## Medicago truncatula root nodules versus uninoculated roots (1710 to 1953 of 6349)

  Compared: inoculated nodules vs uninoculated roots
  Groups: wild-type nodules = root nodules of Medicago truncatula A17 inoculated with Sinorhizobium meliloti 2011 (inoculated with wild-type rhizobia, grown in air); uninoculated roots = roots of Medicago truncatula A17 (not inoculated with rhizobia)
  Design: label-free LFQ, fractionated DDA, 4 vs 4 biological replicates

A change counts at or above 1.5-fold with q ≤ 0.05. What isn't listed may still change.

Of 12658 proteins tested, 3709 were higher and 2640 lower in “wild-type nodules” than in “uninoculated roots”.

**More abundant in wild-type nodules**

| gene or accession | protein | organism | factor | consistent replicates | q |
| --- | --- | --- | --- | --- | --- |
| ID:35917730 | Ring-hydroxylating dioxygenase,likely required for utilization of stachydrine | Sinorhizobium meliloti | 31-fold | 4/4 | 2e-06 |
| hisC4 | putative histidinol-phosphate aminotransferase | Sinorhizobium meliloti | 31-fold | 4/4 | 6e-05 |
| fbaB | putative fructose-bisphosphate aldolase class I | Sinorhizobium meliloti | 30-fold | 4/4 | 4e-06 |
| ID:35968368 | Hydrolase/peptidase | Sinorhizobium meliloti | 30-fold | 4/4 | 2e-05 |
| ID:35966509 | Putative quinone oxidoreductase | Sinorhizobium meliloti | 30-fold | 4/4 | 9e-07 |
| 11405444 | Indole-3-acetic acid-amido synthetase | Medicago truncatula | 30-fold | 4/4 | 2e-06 |
| ID:35965471 | Putative methylated-DNA--protein-cysteine methyltransferase transcription regulator | Sinorhizobium meliloti | 30-fold | 4/4 | 8e-06 |
| 25489366 | ATP-binding protein, putative | Medicago truncatula | 30-fold | 4/4 | 1e-05 |
| ID:35965772 | Putative SAM dependent methyltransferase | Sinorhizobium meliloti | 29-fold | 4/4 | 0.005 |
| ispG | putative 4-hydroxy-3-methylbut-2-en-1-yl diphosphate synthase | Sinorhizobium meliloti | 29-fold | 4/4 | 0.001 |
| hisC2 | Putative histidinol-phosphate aminotransferase | Sinorhizobium meliloti | 29-fold | 4/4 | 0.0004 |
| gap | putative glyceraldehyde 3-phosphate dehydrogenase | Sinorhizobium meliloti | 29-fold | 4/4 | 3e-07 |
| 11410333 | Long-chain-fatty-acid CoA ligase (AMP-forming) | Medicago truncatula | 28-fold | 4/4 | 3e-07 |
| ID:35968336 | hypothetical protein | Sinorhizobium meliloti | 28-fold | 4/4 | 0.0003 |
| ID:35916811 | ABC transporter,periplasmic solute-binding protein | Sinorhizobium meliloti | 28-fold | 4/4 | 0.0002 |
| ID:35966859 | Transcription regulator MerR family | Sinorhizobium meliloti | 28-fold | 4/4 | 2e-05 |
| ID:35968268 | Putative dimethylglycine dehydrogenase | Sinorhizobium meliloti | 28-fold | 4/4 | 6e-05 |
| 11415767 | Tubulin beta chain | Medicago truncatula | 27-fold | 4/4 | 1e-08 |
| gph1 | putative phosphoglycolate phosphatase | Sinorhizobium meliloti | 27-fold | 4/4 | 3e-05 |
| relA | Putative GTP pyrophosphokinase (ATP:GTP 3-pyrophosphotransferase) | Sinorhizobium meliloti | 27-fold | 4/4 | 1e-05 |
| ID:35968319 | Hypothetical protein signal peptide | Sinorhizobium meliloti | 27-fold | 4/4 | 0.0001 |
| MTR_2g098420 | IRK-interacting protein | Medicago truncatula | 26-fold | 4/4 | 3e-06 |
| pntAa | NAD(P) transhydrogenase subunit alpha part 1 | Sinorhizobium meliloti | 26-fold | 4/4 | 2e-05 |
| 11419319 | Kunitz type trypsin inhibitor / miraculin | Medicago truncatula | 26-fold | 4/4 | 3e-08 |
| 25481907 | Wall-associated receptor kinase-like protein | Medicago truncatula | 25-fold | 4/4 | 3e-06 |
| ID:35969137 | Putative DL-2-aminoadipic acid ABC transporter,periplasmic solute-binding component | Sinorhizobium meliloti | 25-fold | 4/4 | 1e-05 |
| 11417707 | Putative major facilitator, sugar transporter, major facilitator superfamily | Medicago truncatula | 25-fold | 4/4 | 1e-06 |
| ID:35965271 | Putative NADH dehydrogenase/NAD | Sinorhizobium meliloti | 25-fold | 4/4 | 0.0002 |
| 25479569 | NADP-dependent alkenal double bond reductase P1 | Medicago truncatula | 24-fold | 4/4 | 2e-07 |
| ID:35968878 | Hypothetical protein | Sinorhizobium meliloti | 24-fold | 4/4 | 6e-05 |
| ID:35936249 | Putative transcriptional regulator | Sinorhizobium meliloti | 24-fold | 4/4 | 0.003 |
| ID:35969145 | Putative arginine ABC transporter,periplasmic solute-binding component | Sinorhizobium meliloti | 24-fold | 4/4 | 2e-05 |
| repA2 | RepA2 replication protein | Sinorhizobium meliloti | 24-fold | 4/4 | 0.0004 |
| noeA | NoeA host specific nodulation protein | Sinorhizobium meliloti | 24-fold | 4/4 | 6e-05 |
| cobH | putative precorrin-8X methylmutase | Sinorhizobium meliloti | 24-fold | 4/4 | 1e-05 |
| 25494470 | TF-B3 domain-containing protein | Medicago truncatula | 23-fold | 4/4 | 1e-05 |
| Q2HSC5 | Pathogen-related protein, related | Medicago truncatula | 23-fold | 4/4 | 8e-06 |
| A0A072TF60 | Legume lectin beta domain protein | Medicago truncatula | 23-fold | 4/4 | 4e-06 |
| mltB1 | Membrane-bound lytic murein transglycosylase B | Sinorhizobium meliloti | 23-fold | 4/4 | 0.002 |
| thiG | Putative thiamine biosynthesis protein | Sinorhizobium meliloti | 23-fold | 4/4 | 5e-05 |
| ID:35967542 | Calcium-binding protein | Sinorhizobium meliloti | 23-fold | 4/4 | 0.0005 |
| recF | DNA repair protein | Sinorhizobium meliloti | 22-fold | 4/4 | 0.0002 |
| ID:35965927 | Helicase-DNA-binding protein | Sinorhizobium meliloti | 22-fold | 4/4 | 8e-07 |
| dnaE1 | putative DNA polymerase III,alpha chain | Sinorhizobium meliloti | 22-fold | 4/4 | 0.0008 |
| adhC1 | putative alcohol dehydrogenase class III + glutathione-dependent formaldehyde dehydrogenase | Sinorhizobium meliloti | 22-fold | 4/4 | 0.0004 |
| cbrA | Two-component histidine kinase,stationary-phase regulator of cell surface physiology and symbiosis | Sinorhizobium meliloti | 22-fold | 4/4 | 0.006 |
| ID:35968429 | hypothetical protein | Sinorhizobium meliloti | 21-fold | 4/4 | 9e-05 |
| ID:35967307 | hypothetical protein | Sinorhizobium meliloti | 21-fold | 4/4 | 0.003 |
| chvG | Signal transduction histidine kinase,regulator of succinoglycan synthesis | Sinorhizobium meliloti | 21-fold | 4/4 | 0.0002 |
| MTR_3g106420 | Flotillin-like | Medicago truncatula | 21-fold | 4/4 | 1e-05 |
| frk | putative fructokinase | Sinorhizobium meliloti | 21-fold | 4/4 | 5e-06 |
| 25501056 | Cellulose synthase | Medicago truncatula | 21-fold | 4/4 | 3e-07 |
| glnD | Protein-PII uridylyltransferase | Sinorhizobium meliloti | 20-fold | 4/4 | 0.0008 |
| G7LE68 | Phosphoethanolamine N-methyltransferase | Medicago truncatula | 20-fold | 4/4 | 6e-06 |
| supA | Putative ABC transporter periplasmic sugar-binding protein | Sinorhizobium meliloti | 20-fold | 4/4 | 0.0003 |
| 11424867 | Chitinase | Medicago truncatula | 20-fold | 4/4 | 0.0002 |
| rhlE2 | Putative ATP-dependent RNA helicase | Sinorhizobium meliloti | 20-fold | 4/4 | 0.0006 |
| 25501744 | Cytochrome P450 family 78 protein | Medicago truncatula | 19-fold | 4/4 | 4e-06 |
| etfB1 | Putative electron transfer flavoprotein beta-subunit beta-ETF flavoprotein small subunit | Sinorhizobium meliloti | 19-fold | 4/4 | 3e-05 |
| 25486037 | Subtilisin-like serine protease | Medicago truncatula | 19-fold | 4/4 | 6e-06 |
| G7K6R8 | Ubiquinol oxidase | Medicago truncatula | 19-fold | 4/4 | 3e-06 |
| A0A072VK70 | Eukaryotic-type carbonic anhydrase | Medicago truncatula | 18-fold | 4/4 | 1e-05 |
| 11446411 | Putative thimet oligopeptidase | Medicago truncatula | 18-fold | 4/4 | 2e-07 |
| 11406133 | Glycosyltransferase | Medicago truncatula | 18-fold | 4/4 | 7e-07 |
| ID:35921607 | hypothetical protein | Sinorhizobium meliloti | 18-fold | 4/4 | 5e-05 |
| phoX | Monomeric alkaline phosphatase | Sinorhizobium meliloti | 18-fold | 4/4 | 0.002 |
| ARGAH | Arginase, mitochondrial | Medicago truncatula | 18-fold | 4/4 | 1e-06 |
| fabD | putative malonyl CoA-acyl carrier protein transacylase | Sinorhizobium meliloti | 18-fold | 4/4 | 0.0001 |
| ID:35966647 | hypothetical protein | Sinorhizobium meliloti | 17-fold | 4/4 | 0.0002 |
| ID:35967476 | putative signal peptide protein | Sinorhizobium meliloti | 17-fold | 4/4 | 8e-07 |
| ID:35965919 | Hypothetical protein | Sinorhizobium meliloti | 17-fold | 4/4 | 4e-06 |
| 11441433 | Annexin | Medicago truncatula | 17-fold | 4/4 | 1e-07 |
| ID:35966612 | Putative glycine betaine ABC transporter,periplasmic substrate-binding component | Sinorhizobium meliloti | 17-fold | 4/4 | 0.01 |
| ID:35936463 | Putative polysaccharide deacetylase | Sinorhizobium meliloti | 16-fold | 4/4 | 3e-05 |
| lrp3 | Leucine-responsive regulatory protein,AsnC family | Sinorhizobium meliloti | 16-fold | 4/4 | 0.0001 |
| rnc | putative ribonuclease III | Sinorhizobium meliloti | 16-fold | 4/4 | 0.0003 |
| 11414027 | Gamma-glutamyltranspeptidase | Medicago truncatula | 16-fold | 4/4 | 9e-08 |
| lpxD | putative UDP-3-O-3-hydroxymyristoyl glucosamine N-acyltransferase | Sinorhizobium meliloti | 15-fold | 4/4 | 0.0005 |
| 11408999 | Endoplasmic oxidoreductin protein | Medicago truncatula | 15-fold | 4/4 | 6e-08 |
| truA | putative tRNA pseudouridine synthase A | Sinorhizobium meliloti | 15-fold | 4/4 | 5e-05 |
| 11439947 | Putative transcription regulator SAP family | Medicago truncatula | 15-fold | 4/4 | 1e-05 |
| 11419455 | Alginate lyase | Medicago truncatula | 15-fold | 4/4 | 0.0009 |

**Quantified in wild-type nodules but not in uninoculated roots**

| id | protein name | matched species | replicates detected |
| --- | --- | --- | --- |
| cyaI1 | Adenylate/guanylate cyclase | Sinorhizobium meliloti | 4/4 |
| mocD | Hydrocarbon oxygenase,required for rhizopine catabolism | Sinorhizobium meliloti | 4/4 |
| ID:35967085 | Putative ATP synthase complex assembly protein | Sinorhizobium meliloti | 4/4 |
| ID:35965652 | Putative oxidoreductase transmembrane protein | Sinorhizobium meliloti | 4/4 |
| ID:35937450 | hypothetical protein | Sinorhizobium meliloti | 4/4 |
| pncA | putative pyrazinamidase/nicotinamidase | Sinorhizobium meliloti | 4/4 |
| ID:35966759 | Hypothetical protein | Sinorhizobium meliloti | 4/4 |
| miaB | putative tRNA-i(6)A37 modification enzyme,2-methylthioadenine synthetase | Sinorhizobium meliloti | 4/4 |
| ID:35938052 | hypothetical protein | Sinorhizobium meliloti | 4/4 |
| frcK | Putative fructose transport system kinase | Sinorhizobium meliloti | 4/4 |
| ID:35965301 | Putative nucleotidyl transferase | Sinorhizobium meliloti | 4/4 |
| ID:35968500 | Putative uracil and uridine ABC transporter,periplasmic solute-binding protein | Sinorhizobium meliloti | 4/4 |
| ID:35965743 | hypothetical protein | Sinorhizobium meliloti | 4/4 |
| phnN | Guanylate kinase,regulates hmgA | Sinorhizobium meliloti | 4/4 |
| MTR_3g069830 | Nodule Cysteine-Rich (NCR) secreted peptide | Medicago truncatula | 4/4 |
| ID:35916271 | hypothetical protein | Sinorhizobium meliloti | 4/4 |
| ID:35937466 | hypothetical protein | Sinorhizobium meliloti | 4/4 |
| ID:35973372 | Putative amino acid-binding periplasmic ABC transporter | Sinorhizobium meliloti | 4/4 |
| ID:35938128 | Putative 3-hydroxyisobutyrate dehydrogenase | Sinorhizobium meliloti | 4/4 |
| gst6 | Putative glutathione S-transferase | Sinorhizobium meliloti | 4/4 |
| lpsD | Lipopolysaccharide core biosynthesis glycosyl transferase | Sinorhizobium meliloti | 4/4 |
| ID:35937454 | hypothetical protein | Sinorhizobium meliloti | 4/4 |
| ID:35967359 | hypothetical protein | Sinorhizobium meliloti | 4/4 |
| exoN | UDPglucose pyrophosphorylase | Sinorhizobium meliloti | 4/4 |
| ID:35916958 | hypothetical protein | Sinorhizobium meliloti | 4/4 |
| ID:35936477 | Putative transcriptional regulator,lysR family protein | Sinorhizobium meliloti | 4/4 |
| dhe | Putative (S)-2-haloacid dehalogenase IVA | Sinorhizobium meliloti | 4/4 |
| arcB | ArcB,ornithine carbamoyltransferase,catabolic | Sinorhizobium meliloti | 4/4 |
| 11441117 | Prolyl 4-hydroxylase alpha-like protein | Medicago truncatula | 4/4 |
| hslV | putative heat shock protein | Sinorhizobium meliloti | 4/4 |
| mltB2 | Membrane-bound lytic murein transglycosylase B | Sinorhizobium meliloti | 4/4 |
| acpS | putative holo-acyl-carrier protein synthase | Sinorhizobium meliloti | 4/4 |
| ID:35969139 | hypothetical protein | Sinorhizobium meliloti | 4/4 |
| aroE1 | putative shikimate 5-dehydrogenase | Sinorhizobium meliloti | 4/4 |
| 25484636 | Chitinase / Hevein / PR-4 / Wheatwin2 | Medicago truncatula | 4/4 |
| MTR_5g076435 | Nodule Cysteine-Rich (NCR) secreted peptide | Medicago truncatula | 4/4 |
| msrB1 | putative peptide methionine sulfoxide reductase | Sinorhizobium meliloti | 4/4 |
| ID:35936395 | Putative glycosyltransferase | Sinorhizobium meliloti | 4/4 |
| rimI | Putative acetyltransferase | Sinorhizobium meliloti | 4/4 |
| ID:35967890 | Hypothetical protein | Sinorhizobium meliloti | 4/4 |
| thiE2 | putative thiamine-phosphate pyrophosphorylase | Sinorhizobium meliloti | 4/4 |
| ID:35967151 | putative transmembrane protein | Sinorhizobium meliloti | 4/4 |
| 11432061 | Eukaryotic aspartyl protease family protein | Medicago truncatula | 4/4 |
| MTR_1g042910 | Nodule Cysteine-Rich (NCR) secreted peptide | Medicago truncatula | 4/4 |
| rbsK | putative ribokinase | Sinorhizobium meliloti | 4/4 |
| phaZ | Intracellular PHB depolymerase | Sinorhizobium meliloti | 4/4 |
| cyaG2 | Putative adenylate cyclase | Sinorhizobium meliloti | 4/4 |
| ID:35919915 | hypothetical protein | Sinorhizobium meliloti | 4/4 |
| azu1 | Azu1 pseudoazurin | Sinorhizobium meliloti | 4/4 |
| ID:35965519 | hypothetical protein | Sinorhizobium meliloti | 4/4 |
| ID:35966712 | hypothetical protein | Sinorhizobium meliloti | 4/4 |
| folB | putative dihydroneopterin aldolase dhna lyase folate biosynthesis protein | Sinorhizobium meliloti | 4/4 |
| ID:35966348 | Hypothetical protein, regucalcin-like protein | Sinorhizobium meliloti | 4/4 |
| aroK | Putative shikimate kinase I | Sinorhizobium meliloti | 4/4 |
| cspA6 | CspA6 cold shock protein | Sinorhizobium meliloti | 4/4 |
| ID:35968380 | hypothetical protein | Sinorhizobium meliloti | 4/4 |
| A0A072TRM2 | LRR receptor-like kinase | Medicago truncatula | 4/4 |
| pstC | Phosphate transport system permease | Sinorhizobium meliloti | 4/4 |
| ID:35967281 | hypothetical protein | Sinorhizobium meliloti | 4/4 |
| ID:35935112 | Hypothetical protein transmembrane | Sinorhizobium meliloti | 4/4 |
| ID:35965665 | hypothetical protein | Sinorhizobium meliloti | 4/4 |
| ctaE | Putative cytochrome C oxidase subunit III transmembrane protein | Sinorhizobium meliloti | 4/4 |
| A0A072VHL1 | Peptide transporter | Medicago truncatula | 4/4 |
| gst1 | Putative glutathione S-transferase | Sinorhizobium meliloti | 4/4 |
| araA | Arabinose ABC transporter,periplasmic solute-binding protein | Sinorhizobium meliloti | 4/4 |
| lpdA3 | putative dihydrolipoamide dehydrogenase (E3 component of branched-chain alpha-keto acid dehydrogenase complex) protein | Sinorhizobium meliloti | 4/4 |
| MTR_3g006650 | Nodule Cysteine-Rich (NCR) secreted peptide | Medicago truncatula | 4/4 |
| ppnK | putative inorganic polyphosphate/ATP-NAD kinase | Sinorhizobium meliloti | 4/4 |
| 11433129 | Putative ureide permease | Medicago truncatula | 4/4 |
| ID:35966547 | hypothetical protein | Sinorhizobium meliloti | 4/4 |
| ID:35936308 | Putative sugar isomerase | Sinorhizobium meliloti | 4/4 |
| ID:35973373 | Putative transposase | Sinorhizobium meliloti | 4/4 |
| eutC | putative ornithine cyclodeaminase,involved in ectoine utilization | Sinorhizobium meliloti | 4/4 |
| A0A072U1F3 | NAD(P)-binding rossmann-fold protein | Medicago truncatula | 4/4 |
| 25497919 | Polygalacturonase inhibitor | Medicago truncatula | 4/4 |
| ID:35967990 | Putative cold shock protein | Sinorhizobium meliloti | 4/4 |
| ID:35965784 | Hypothetical protein | Sinorhizobium meliloti | 4/4 |
| ID:35968936 | putative transmembrane protein | Sinorhizobium meliloti | 4/4 |
| ID:35966852 | putative transmembrane protein | Sinorhizobium meliloti | 4/4 |
| mutS | putative DNA mismatch repair protein | Sinorhizobium meliloti | 4/4 |
| ID:35918669 | putative phosphoketolase | Sinorhizobium meliloti | 4/4 |

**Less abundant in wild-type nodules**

| gene or accession | name | factor | consistent replicates | q |
| --- | --- | --- | --- | --- |
| 11415976 | Peptidylprolyl isomerase | 3.6-fold | 4/4 | 1e-05 |
| 25479628 | Actin-97 | 3.6-fold | 4/4 | 1e-06 |
| MTR_2g070420 | Peroxisomal (S)-2-hydroxy-acid oxidase GLO1 | 3.6-fold | 4/4 | 4e-05 |
| MTR_3g015080 | Terpene synthase, putative | 3.6-fold | 4/4 | 0.0002 |
| 11411115 | Putative lyase | 3.6-fold | 4/4 | 0.004 |
| G7I4H1 | Patatin | 3.6-fold | 4/4 | 6e-05 |
| MTR_5g069050 | Fructose-bisphosphate aldolase | 3.6-fold | 2/2 | 0.008 |
| 25493355 | Reticuline oxidase-like protein | 3.6-fold | 4/4 | 0.0004 |
| G7JQ35 | Pti1-like kinase | 3.6-fold | 4/4 | 2e-06 |
| 11413663 | Putative | 3.6-fold | 4/4 | 2e-05 |
| G7L940 | GDSL-like lipase/acylhydrolase | 3.6-fold | 4/4 | 0.0003 |
| 11434253 | Hsp20/alpha crystallin family protein | 3.6-fold | 4/4 | 0.0003 |
| G7KHZ7 | Gamma-glutamyltranspeptidase | 3.6-fold | 4/4 | 0.0001 |
| 11417864 | Germin-like protein | 3.6-fold | 2/2 | 0.003 |
| G7K036 | Lipoxygenase | 3.6-fold | 4/4 | 7e-05 |
| SEO-F4 | Putative sieve element occlusion | 3.6-fold | 4/4 | 0.0002 |
| 25487370 | NADPH-protochlorophyllide oxidoreductase | 3.6-fold | 4/4 | 0.002 |
| G7K6J9 | Putative PDZ domain, rubredoxin-type | 3.6-fold | 3/3 | 0.008 |
| 11428114 | HXXXD-type acyl-transferase family protein | 3.6-fold | 4/4 | 0.002 |
| A0A072U2H0 | Cytochrome P450 94A1 | 3.6-fold | 4/4 | 0.0002 |
| MTR_0078s0190 | Glycosyltransferase | 3.6-fold | 4/4 | 3e-05 |
| 11415384 | 2OG-Fe(II) oxygenase family oxidoreductase | 3.6-fold | 4/4 | 0.0002 |
| 11419921 | Germin-like protein | 3.6-fold | 4/4 | 0.0007 |
| G7KJU8 | S-adenosyl-L-methionine-dependent methyltransferase | 3.6-fold | 4/4 | 0.0008 |
| 11422592 | Wall-associated receptor kinase-like protein | 3.5-fold | 4/4 | 1e-05 |
| 25494640 | Putative ribonuclease T(2) | 3.5-fold | 4/4 | 0.0004 |
| 11420306 | Putative transferase, protein kinase RLK-Pelle-RLCK-IXb family | 3.5-fold | 4/4 | 7e-05 |
| MTR_3g096330 | Glycoside hydrolase family 28 protein | 3.5-fold | 4/4 | 0.0003 |
| G7JLL1 | Pathogenesis-related protein bet V I family protein | 3.5-fold | 4/4 | 5e-05 |
| 11409349 | Abscisic acid receptor PYR1-like protein | 3.5-fold | 4/4 | 3e-05 |
| 11440295 | Adenylate cyclase | 3.5-fold | 4/4 | 0.0004 |
| 25502022 | Pathogenesis-related thaumatin family protein | 3.5-fold | 4/4 | 0.0005 |
| 11443727 | BTB/POZ and MATH domain protein | 3.5-fold | 4/4 | 5e-05 |
| G7KKS5 | Glycoside hydrolase family 1 protein | 3.5-fold | 4/4 | 5e-05 |
| 11416804 | FAD-binding berberine family protein | 3.5-fold | 4/4 | 8e-06 |
| 11445385 | UPF0481 plant-like protein | 3.5-fold | 4/4 | 0.008 |
| 25486699 | Transmembrane protein, putative | 3.5-fold | 4/4 | 3e-05 |
| 25497757 | LRR receptor-like kinase family protein | 3.5-fold | 4/4 | 4e-05 |
| 11409067 | Phospholipase A1 | 3.5-fold | 4/4 | 5e-06 |
| IFR2 | Isoflavone reductase | 3.5-fold | 4/4 | 4e-06 |
| 11437438 | L-ascorbate oxidase | 3.5-fold | 4/4 | 2e-05 |
| A0A072V0H6 | Methylesterase | 3.5-fold | 4/4 | 3e-05 |
| MTR_7g113880 | Glutathione synthetase | 3.5-fold | 4/4 | 4e-06 |
| MTR_5g090760 | F0F1-type ATP synthase, epsilon subunit | 3.5-fold | 4/4 | 0.0001 |
| 11414166 | Phenylalanine ammonia-lyase | 3.5-fold | 4/4 | 4e-05 |
| 25482356 | Probable 6-phosphogluconolactonase | 3.5-fold | 4/4 | 9e-06 |
| 11425490 | Ammonium transporter | 3.5-fold | 4/4 | 6e-06 |
| 25485076 | Carboxy-terminal region remorin | 3.5-fold | 4/4 | 0.0002 |
| 25482020 | Endo-1,4-beta-xylanase A-like protein | 3.5-fold | 4/4 | 3e-05 |
| 25501970 | Putative flavinator of succinate dehydrogenase | 3.5-fold | 4/4 | 0.001 |
| 25493911 | Isoaspartyl peptidase/L-asparaginase | 3.4-fold | 2/2 | 0.002 |
| 11405510 | Phosphoinositide phospholipase C | 3.4-fold | 4/4 | 2e-05 |
| 25492213 | Putative NADH:ubiquinone reductase (Non-electrogenic) | 3.4-fold | 4/4 | 1e-05 |
| MTR_1g088630 | Glycoside hydrolase family 1 protein | 3.4-fold | 4/4 | 4e-05 |
| G7KV60 | Wall associated kinase-like protein | 3.4-fold | 4/4 | 3e-05 |
| 11411770 | Receptor-like serine/threonine-protein kinase | 3.4-fold | 2/2 | 0.01 |
| I3T0Y2 | Glutathione S-transferase tau | 3.4-fold | 4/4 | 0.001 |
| 25492606 | Uncharacterized protein | 3.4-fold | 4/4 | 0.0006 |
| 11407620 | Peroxidase | 3.4-fold | 4/4 | 9e-05 |
| 25483071 | Polyketide cyclase/dehydrase and lipid transporter | 3.4-fold | 3/3 | 0.008 |
| G7IYY1 | Receptor-like serine/threonine-protein kinase | 3.4-fold | 4/4 | 1e-05 |
| MTR_0006s0160 | Rpp4C4, putative | 3.4-fold | 3/3 | 0.0003 |
| 11432610 | Serine/Threonine kinase domain protein | 3.4-fold | 2/2 | 0.001 |
| 25493795 | Hipl2 protein | 3.4-fold | 4/4 | 5e-06 |
| A0A072VF91 | Glycolipid transfer protein (GLTP) family protein | 3.4-fold | 4/4 | 0.0002 |
| 11406846 | Transmembrane protein, putative | 3.4-fold | 2/2 | 0.004 |
| 11437528 | Tyrosine kinase family protein | 3.4-fold | 4/4 | 3e-05 |
| 25495965 | Glycosyltransferase | 3.4-fold | 4/4 | 2e-05 |
| 25488912 | 3-hydroxyisobutyryl-CoA hydrolase-like protein | 3.4-fold | 4/4 | 5e-05 |
| 11446204 | Glutathione S-transferase-like protein | 3.4-fold | 4/4 | 3e-05 |
| 11426745 | Protein TIC 55 | 3.4-fold | 4/4 | 5e-05 |
| 11409553 | Disease resistance protein RGA3 | 3.4-fold | 4/4 | 0.0002 |
| 11423304 | NADP-dependent glyceraldehyde-3-phosphate dehydrogenase | 3.4-fold | 4/4 | 0.0002 |
| atpA | ATP synthase subunit alpha | 3.4-fold | 4/4 | 3e-05 |
| 25483943 | Carbonic anhydrase | 3.4-fold | 4/4 | 0.0006 |
| G7KQ17 | Germin-like protein | 3.3-fold | 4/4 | 9e-05 |
| 11429451 | Lipoxygenase | 3.3-fold | 4/4 | 0.0002 |
| 11432459 | ATP synthase, F0 subunit B | 3.3-fold | 4/4 | 2e-05 |
| 11430294 | Putative nucleotide-binding alpha-beta plait domain-containing protein | 3.3-fold | 4/4 | 4e-06 |
| G7JAT7 | Aspartokinase-homoserine dehydrogenase | 3.3-fold | 3/3 | 0.02 |
| 11424521 | DUF247 domain protein | 3.3-fold | 4/4 | 0.0008 |